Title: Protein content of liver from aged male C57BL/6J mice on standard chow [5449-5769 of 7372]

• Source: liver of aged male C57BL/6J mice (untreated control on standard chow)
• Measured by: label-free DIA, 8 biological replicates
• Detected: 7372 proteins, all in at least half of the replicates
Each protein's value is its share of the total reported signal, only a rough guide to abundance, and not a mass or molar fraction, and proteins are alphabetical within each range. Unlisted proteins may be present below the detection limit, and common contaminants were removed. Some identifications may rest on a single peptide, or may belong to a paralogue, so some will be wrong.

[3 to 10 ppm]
Alpha- and gamma-adaptin-binding protein p34 (Aagab); Protein AAR2 homolog (Aar2); Protein AATF (Aatf); Phospholipid-transporting ATPase ABCA3 (Abca3); ATP-dependent translocase ABCB1 (Abcb1a); Abl interactor 2 (Abi2/Abi1); Acyl-CoA-binding domain-containing protein 6 (Acbd6); tRNA-specific adenosine deaminase 1 (Adat1); Adenylate cyclase type 9 (Adcy9).
Adhesion G protein-coupled receptor E5 (Adgre5); Alpha-1B adrenergic receptor (Adra1b); Aftiphilin (Aftph); 1-acyl-sn-glycerol-3-phosphate acyltransferase alpha (Agpat1); 1-acyl-sn-glycerol-3-phosphate acyltransferase epsilon (Agpat5); A-kinase anchor protein 9 (Akap9); RAC-alpha serine/threonine-protein kinase (Akt1); Polyunsaturated fatty acid lipoxygenase ALOX12 (Alox12); Anaphase-promoting complex subunit 4 (Anapc4).
Angiogenin (Ang); Ankyrin repeat and MYND domain-containing protein 2 (Ankmy2); Ankyrin repeat domain-containing protein 40 (Ankrd40); Ankyrin repeat domain-containing protein 46 (Ankrd46); AP-1 complex subunit gamma-like 2 (Ap1g2/Ap1g1); AP-3 complex subunit mu-2 (Ap3m2/Ap3m1); AP-3 complex subunit sigma-2 (Ap3s2); Amyloid beta precursor like protein 2 (Aplp2); Cotranscriptional regulator ARB2A (Arb2a).
Rho GTPase-activating protein 12 (Arhgap12); Aryl hydrocarbon receptor nuclear translocator (Arnt); Arylsulfatase G (Arsg); Arf-GAP with SH3 domain, ANK repeat and PH domain-containing protein 1 (Asap1); ATPase family AAA domain-containing protein 2 (Atad2); Activating transcription factor 7-interacting protein 1 (Atf7ip); Autophagy-related protein 2 homolog B (Atg2b); Late secretory pathway protein AVL9 homolog (Avl9); Protein bicaudal D homolog 2 (Bicd2).
Biogenesis of lysosome-related organelles complex 1 subunit 1 (Bloc1s1); Biogenesis of lysosome-related organelles complex 1 subunit 4 (Bloc1s4); Bystin (Bysl); Calcium/calmodulin-dependent protein kinase type 1 (Camk1); Calcium/calmodulin-dependent protein kinase type II subunit gamma (Camk2g); Calpain-7 (Capn7); F-actin-uncapping protein LRRC16A (Carmil1); E3 ubiquitin-protein ligase CBL (Cbl); Coiled-coil domain-containing protein 91 (Ccdc91).
Cerebral cavernous malformations protein 2 homolog (Ccm2); Cell division cycle protein 16 homolog (Cdc16); CCAAT/enhancer-binding protein zeta (Cebpz); Chymotrypsin-like elastase family member 2A (Cela2a); CUGBP Elav-like family member 2 (Celf2); Cilia- and flagella-associated protein 157 (Cfap157); Cilia- and flagella-associated protein 36 (Cfap36); Coiled-coil-helix-coiled-coil-helix domain-containing protein 7 (Chchd7); Protein Churchill (Churc1).
H(+)/Cl(-) exchange transporter 7 (Clcn7); Claudin domain-containing protein 1 (Cldnd1); Chloride intracellular channel protein 5 (Clic5); Protein CLN8 (Cln8); CCR4-NOT transcription complex subunit 8 (Cnot8); Collectin-11 (Colec11); Cyclic AMP-responsive element-binding protein 3-like protein 3 (Creb3l3); CTP synthase 1 (Ctps1); Pre-mRNA-splicing factor CWC22 homolog (Cwc22).
Cytochrome P450 2J6 (Cyp2j6); Death-associated protein kinase 2 (Dapk2); ATP-dependent DNA helicase DDX31 (Ddx31); Probable ATP-dependent RNA helicase DDX41 (Ddx41); ATP-dependent RNA helicase DDX54 (Ddx54); Differentially expressed in FDCP 6 (Def6); Dynein axonemal assembly factor 10 (Dnaaf10); Dynein axonemal assembly factor 5 (Dnaaf5); DnaJ homolog subfamily C member 24 (Dnajc24).
Dolichyldiphosphatase 1 (Dolpp1); 2-(3-amino-3-carboxypropyl)histidine synthase subunit 2 (Dph2); RNA polymerase II elongation factor ELL (Ell); Echinoderm microtubule-associated protein-like 1 (Eml1); Glycerophosphocholine cholinephosphodiesterase ENPP6 (Enpp6); GTPase Era, mitochondrial (Eral1); General transcription and DNA repair factor IIH helicase subunit XPD (Ercc2); Coagulation factor XIII B chain (F13b); Glycosaminoglycan xylosylkinase (Fam20b).
F-box/WD repeat-containing protein 11 (Fbxw11); FERM domain-containing protein 8 (Frmd8); pre-rRNA 2'-O-ribose RNA methyltransferase FTSJ3 (Ftsj3); FYN-binding protein 1 (Fyb1); GRB2-associated-binding protein 1 (Gab1); GA-binding protein alpha chain (Gabpa); Glucose-fructose oxidoreductase domain-containing protein 2 (Gfod2); GRB10-interacting GYF protein 1 (Gigyf1); GTPase IMAP family member GIMD1 (Gimd1).
Transmembrane glycoprotein NMB (Gpnmb); Integral membrane protein GPR180 (Gpr180); Metabotropic glutamate receptor 5 (Grm5); General transcription factor IIE subunit 1 (Gtf2e1); General transcription factor 3C polypeptide 1 (Gtf3c1); PTB domain-containing engulfment adapter protein 1 (Gulp1); Histone H2B type 3-B (H2bc26/H2bu2); Biotin--protein ligase (Hlcs); Helicase-like transcription factor (Hltf).
Heparan sulfate 2-O-sulfotransferase 1 (Hs2st1); Iron-sulfur cluster co-chaperone protein HscB (Hscb); Heat shock protein beta-6 (Hspb6); Hyccin (Hycc1); Insulin-like growth factor 1 (Igf1); Inhibitor of nuclear factor kappa-B kinase subunit epsilon (Ikbke); Mitochondrial inner membrane protease subunit 1 (Immp1l); Protein IMPACT (Impact); Inhibin beta C chain (Inhbc).
Phosphatidylinositol 3,4,5-trisphosphate 5-phosphatase 1 (Inpp5d); Integrator complex subunit 11 (Ints11); IQ motif and SEC7 domain-containing protein 2 (Iqsec2/Iqsec1); Interferon regulatory factor 9 (Irf9); Pre-mRNA-splicing factor ISY1 homolog (Isy1); JmjC domain-containing protein 8 (Jmjd8); Kelch-like ECH-associated protein 1 (Keap1); Protein KHNYN (Khnyn); Inner nuclear membrane protein Man1 (Lemd3).
Volume-regulated anion channel subunit LRRC8D (Lrrc8d); Protein LSM14 homolog B (Lsm14b); Protein LTV1 homolog (Ltv1); Macoilin (Maco1); MAP kinase-activating death domain protein (Madd); Mitogen-activated protein kinase 12 (Mapk12); Mast cell protease 4 (Mcpt4); Mapk-regulated corepressor-interacting protein 1 (Mcrip1); Mediator of RNA polymerase II transcription subunit 25 (Med25).
7SK snRNA methylphosphate capping enzyme (Mepce); 12S rRNA N(4)-cytidine methyltransferase METTL15 (Mettl15); Misshapen-like kinase 1 (Mink1); E3 ubiquitin-protein ligase makorin-2 (Mkrn2); Vacuolar fusion protein MON1 homolog A (Mon1a); Double-strand break repair protein MRE11 (Mre11); Protein misato homolog 1 (Msto1); Phosphatidylinositol-3,5-bisphosphate 3-phosphatase MTMR6 (Mtmr6); 5-taurinomethyluridine-[tRNA] synthase subunit MTO1, mitochondrial (Mto1).
Unconventional myosin-VIIa (Myo7a); Myomesin-3 (Myom3); Nucleus accumbens-associated protein 1 (Nacc1); Next to BRCA1 gene 1 protein (Nbr1); Nuclear receptor corepressor 1 (Ncor1); Nuclear receptor corepressor 2 (Ncor2); Serine/threonine-protein kinase Nek1 (Nek1); Nestin (Nes); Nuclear transcription factor Y subunit gamma (Nfyc).
Nucleolar complex protein 2 homolog (Noc2l); Neurogenic locus notch homolog protein 2 (Notch2); Metalloendopeptidase OMA1, mitochondrial (Oma1); Ig kappa chain V-V region MOPC 149 (P01636); Ig heavy chain V region MOPC 141 (P01819); Ig kappa chain V-III region 50S10.1 (P03977); Phosphoprotein associated with glycosphingolipid-enriched microdomains 1 (Pag1); Poly(ADP-ribose) glycohydrolase (Parg); PAX3- and PAX7-binding protein 1 (Paxbp1).
PCI domain-containing protein 2 (Pcid2); Inactive tyrosine-protein kinase PEAK1 (Peak1); GPI alpha-1,2-mannosyltransferase 3 (Pigb); PIH1 domain-containing protein 1 (Pih1d1); Phosphatidylinositol 4,5-bisphosphate 3-kinase catalytic subunit alpha isoform (Pik3ca); Type 1 phosphatidylinositol 4,5-bisphosphate 4-phosphatase (Pip4p1); Phospholipid phosphatase 1 (Plpp1); RNA-binding protein PNO1 (Pno1); DNA-directed RNA polymerase II subunit RPB4 (Polr2d).
Suppressor of SWI4 1 homolog (Ppan); Proteasome assembly chaperone 4 (Psmg4); Protein tyrosine phosphatase type IVA 1 (Ptp4a1); Receptor-type tyrosine-protein phosphatase gamma (Ptprg); tRNA pseudouridine synthase Pus10 (Pus10); PX domain-containing protein 1 (Pxdc1); PX domain-containing protein kinase-like protein (Pxk); UPF0415 protein C7orf25 homolog (Q91WD4); Guanine nucleotide exchange factor for Rab-3A (Rab3il1).
Ral GTPase-activating protein subunit beta (Ralgapb); RanBP-type and C3HC4-type zinc finger-containing protein 1 (Rbck1); RNA-binding protein 4B (Rbm4b); RNA-binding motif, single-stranded-interacting protein 2 (Rbms2); Replication factor C subunit 5 (Rfc5); Raftlin (Rftn1); DNA-binding protein Rfx5 (Rfx5); Regulator of G-protein signaling 10 (Rgs10); Rapamycin-insensitive companion of mTOR (Rictor).
Regulator of MON1-CCZ1 complex (Rmc1); Ribonuclease H2 subunit A (Rnaseh2a); Ribosome production factor 2 homolog (Rpf2); Regulation of nuclear pre-mRNA domain-containing protein 2 (Rprd2); Ribosomal RNA-processing protein 7 homolog A (Rrp7a); Arginine/serine-rich coiled-coil protein 2 (Rsrc2); SR-related and CTD-associated factor 4 (Scaf4); Secretory carrier-associated membrane protein 2 (Scamp2); Saccharopine dehydrogenase-like oxidoreductase (Sccpdh).
Selenoprotein K (Selenok); Serine incorporator 1 (Serinc1); Serpin B8 (Serpinb8); Serpin I2 (Serpini2); SH3 domain-containing protein 19 (Sh3d19); Solute carrier family 15 member 4 (Slc15a4); Thiamine transporter 1 (Slc19a2); Sodium-coupled neutral amino acid transporter 7 (Slc38a7); Sodium/hydrogen exchanger 8 (Slc9a8).
Small integral membrane protein 7 (Smim7); Sorting nexin-30 (Snx30); S1 RNA-binding domain-containing protein 1 (Srbd1); Protein phosphatase Slingshot homolog 3 (Ssh3); Cohesin subunit SA-1 (Stag1); Serine/threonine-protein kinase 38-like (Stk38l); Syntaxin-binding protein 5 (Stxbp5); SUZ RNA-binding domain-containing (Szrd1); TBC1 domain family member 10B (Tbc1d10b).
TBC domain-containing protein kinase-like protein (Tbck); F-box-like/WD repeat-containing protein TBL1X (Tbl1x); Transcription factor 20 (Tcf20); T-complex protein 11-like protein 2 (Tcp11l2); Tudor and KH domain-containing protein (Tdrkh); Transcription factor EB (Tfeb); Transforming growth factor beta-1-induced transcript 1 protein (Tgfb1i1); Threonine synthase-like 1 (Thnsl1); Mitochondrial import inner membrane translocase subunit Tim10 B (Timm10b).
Transmembrane protein 201 (Tmem201); Transmembrane protein 35B (Tmem35b); Transmembrane protein 9B (Tmem9b); TATA element modulatory factor (Tmf1); Tumor necrosis factor alpha-induced protein 8-like protein 1 (Tnfaip8l1); Torsin-2A (Tor2a); Tumor protein D53 (Tpd52l1); TNF receptor-associated factor 6 (Traf6); Tripartite motif-containing protein 12A (Trim12a).
Tetratricopeptide repeat protein 19, mitochondrial (Ttc19); Gamma-tubulin complex component 4 (Tubgcp4); Speckle targeted PIP5K1A-regulated poly(A) polymerase (Tut1); Ubiquitin-conjugating enzyme E2 E2 (Ube2e2); E3 ubiquitin-protein ligase UBR1 (Ubr1); Ufm1-specific protease 1 (Ufsp1); Ubiquitin-related modifier 1 (Urm1); Vacuolar protein sorting-associated protein 37C (Vps37c); Vacuolar protein sorting-associated protein 41 homolog (Vps41).
Syndetin (Vps50); WD repeat and FYVE domain-containing protein 3 (Wdfy3); WD repeat-containing protein 3 (Wdr3); tRNA (34-2'-O)-methyltransferase regulator WDR6 (Wdr6); WAS/WASL-interacting protein family member 2 (Wipf2); Pre-mRNA-splicing regulator WTAP (Wtap); Zinc finger protein 219 (Znf219); Zinc finger protein 706 (Znf706); Zinc finger SWIM domain-containing protein 8 (Zswim8).

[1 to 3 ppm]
Disintegrin and metalloproteinase domain-containing protein 17 (Adam17); AMP deaminase 3 (Ampd3/Ampd2); Rho GTPase-activating protein 29 (Arhgap29); ADP-ribosylation factor-like protein 11 (Arl11); Vasopressin V1a receptor (Avpr1a); B-cell CLL/lymphoma 7 protein family member B (Bcl7b); Cilia- and flagella-associated protein 20 (Cfap20); Cell growth regulator with RING finger domain protein 1 (Cgrrf1); Cholesin (Chlsn); Metal transporter CNNM3 (Cnnm3); Collagen alpha-1(IV) chain (Col4a1); Coronin-6 (Coro6/Coro1c); Phospholipase DDHD1 (Ddhd1); ATP-dependent RNA helicase DDX50 (Ddx50); DnaJ homolog subfamily C member 12 (Dnajc12); Tumor necrosis factor receptor superfamily member 6 (Fas); Fibrillin-1 (Fbn1); F-box/LRR-repeat protein 20 (Fbxl20); F-box only protein 38 (Fbxo38); FYVE, RhoGEF and PH domain-containing protein 4 (Fgd4); Polyphosphoinositide phosphatase (Fig4); G0/G1 switch protein 2 (G0s2); Glutathione hydrolase 6 (Ggt6); D-glucuronyl C5-epimerase (Glce); Guanine nucleotide-binding protein G(I)/G(S)/G(O) subunit gamma-5 (Gng5); Vesicle transport protein GOT1B (Golt1b); General transcription factor 3C polypeptide 2 (Gtf3c2).
Hemoglobin subunit beta-H1 (Hbb-bh1); 3-hydroxy-3-methylglutaryl-coenzyme A reductase (Hmgcr); Ig heavy chain V region 3-6 (Ighv3-6); Insulin-induced gene 2 protein (Insig2); Integrin alpha-6 (Itga6); Keratinocyte-associated transmembrane protein 2 (Kct2); Laminin subunit alpha-4 (Lama4); Laminin subunit alpha-5 (Lama5); LIM and calponin homology domains-containing protein 1 (Limch1); Lysosomal cobalamin transport escort protein LMBD1 (Lmbrd1); Lysophosphatidylcholine acyltransferase 2 (Lpcat2); Lysozyme C-1 (Lyz1); Protein MANBAL (Manbal); Mediator of RNA polymerase II transcription subunit 16 (Med16); Large ribosomal subunit protein mL51 (Mrpl51); Myotubularin-related protein 9 (Mtmr9); Nibrin (Nbn); Tudor-interacting repair regulator protein (Nudt16l1); Ig kappa chain V-II region 7S34.1 (P01630); Phosphofurin acidic cluster sorting protein 2 (Pacs2); Myomegalin (Pde4dip); 1-phosphatidylinositol 3-phosphate 5-kinase (Pikfyve); 1-phosphatidylinositol 4,5-bisphosphate phosphodiesterase gamma-2 (Plcg2); Inactive phospholipase C-like protein 2 (Plcl2); GDP-fucose protein O-fucosyltransferase 2 (Pofut2); Protein O-mannosyl-transferase 2 (Pomt2); Liprin-alpha-2 (Ppfia2).
Peptidyl-prolyl cis-trans isomerase-like 3 (Ppil3); Receptor-type tyrosine-protein phosphatase kappa (Ptprk); Queuine tRNA-ribosyltransferase catalytic subunit 1 (Qtrt1); Ras-related protein Rab-27A (Rab27a); Ras association domain-containing protein 8 (Rassf8); E3 ubiquitin-protein ligase RING1 (Ring1/Rnf2); Protein rogdi homolog (Rogdi); Serine/Arginine-related protein 53 (Rsrc1); SAP30-binding protein (Sap30bp); N-lysine methyltransferase SETD6 (Setd6); Solute carrier family 25 member 33 (Slc25a33); Solute carrier family 35 member B1 (Slc35b1); Cytospin-A (Specc1l); Signal-transducing adaptor protein 2 (Stap2); Protein THEMIS2 (Themis2); Transmembrane protein 150A (Tmem150a); Protein O-mannosyl-transferase TMEM260 (Tmem260); TRAF-type zinc finger domain-containing protein 1 (Trafd1); tRNA-splicing endonuclease subunit Sen15 (Tsen15); tRNA-splicing endonuclease subunit Sen54 (Tsen54); U3 small nucleolar RNA-associated protein 14 homolog A (Utp14a); Proto-oncogene vav (Vav1); Serine/threonine-protein kinase VRK2 (Vrk2); Zinc finger protein 592 (Znf592).